## Homo sapiens Zinc finger protein 1 homolog (ZFP1)

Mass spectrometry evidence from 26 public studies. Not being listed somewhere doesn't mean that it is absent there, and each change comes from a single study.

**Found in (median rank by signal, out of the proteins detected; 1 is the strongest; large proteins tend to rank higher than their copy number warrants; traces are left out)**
HEK293 Flp-In cells	rank 2200 of 8400 (1 study)
MOLT-4 cells	rank 2600 of 5000 (1 study)
SEM cells	rank 4300 of 8100 (1 study)
T-ALL cells	rank 4200 of 7500 (1 study)
SH-SY5Y cells	rank 4500 of 8400 (1 study)
Merkel cell carcinoma xenograft tumor (Homo sapiens with Mus musculus)	rank 6200 of 11000 (1 study)
MCF7 cells	rank 5600 of 8300 (1 study)
MAST109 cells	rank 5900 of 8700 (1 study)
HEK293 cells	rank 5900 of 8700 (3 studies, 3400 to 7000)
Mast97 cells	rank 5900 of 8700 (1 study)

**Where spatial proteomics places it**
nucleosol	HCC827 cells
nucleus, including speckles	MCF7 cells
nucleus	HEK293 cells

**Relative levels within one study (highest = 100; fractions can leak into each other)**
MCF7 cells 100, LCC2 cells 91, HCC1954 cells 71, HCC70 cells 70, down to SK-BR-3 cells 49

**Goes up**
human HEK293T cells | chronic heat stress 39 °C for 1 day vs 37 °C, wild type | 2.3x (n=3)
human K562 chronic myeloid leukemia cells and their imatinib-resistant derivative ImR | imatinib-resistant ImR vs parental K562, both drug-free | 2.1x (n=4)
early-stage non-small cell lung cancer tumours | large cell neuroendocrine carcinoma vs adenocarcinoma | 1.3x (n=10)
human SW620 colorectal adenocarcinoma cells vs human SW480 colorectal adenocarcinoma cells | SW620 vs SW480 cells | 1.3x (n=3)
human TOV-112D ovarian cancer cells treated with transfection reagent | tRNALeu(TAA) transfection vs no tRNA, both with 100 nM camptothecin | 1.6x (n=3)

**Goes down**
human BT-20 breast cancer cells | CD44 siRNA knockdown vs control | 1.4x (n=3)
cultured human cells | covalent PIN1 inhibitor CL71 vs DMSO | 1.4x (n=2)
human HT29 colorectal cancer cells | PHD2 and GSTP1 double knockout vs control | quantified only in Control (n=3)
proliferative early-passage human IMR90 lung fibroblasts | DMAG-17 (3 days) vs untreated | quantified only in untreated (n=3)
human induced pluripotent stem cells 201B7 vs human dermal fibroblasts HDF1388 in culture | iPSC 201B7 vs parental dermal fibroblasts | 3.1x (n=3)
human SH-SY5Y neuroblastoma cells | differentiation for 10 days vs undifferentiated, wild type | 1.7x (n=3)

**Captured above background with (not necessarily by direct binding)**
BirA fusion streptavidin pull-downs from human CTV-1 cells | PU.1 ΔQ-BirA vs NLS-BirA | 4.2x (n=3)
BioID streptavidin pull-downs of BirA*-GR from human Flp-In T-REx 293 cells vs streptavidin pull-downs of BirA* control from human Flp-In T-REx 293 cells | BirA*-GR pull-down vs BirA* alone, both vehicle-treated | 8.3x (n=2)